Title: map1b, Microtubule-associated protein 1B in Danio rerio [B2ZZ14]

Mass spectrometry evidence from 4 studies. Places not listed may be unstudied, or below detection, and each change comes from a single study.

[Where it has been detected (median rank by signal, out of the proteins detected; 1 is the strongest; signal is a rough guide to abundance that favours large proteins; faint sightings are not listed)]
  medulla oblongata — rank 400 of 580 (1 study)
  eye — rank 1000 of 2700 (1 study)
  larval trunk — rank 3800 of 6800 (1 study)
  embryo — rank 5200 of 7700 (1 study)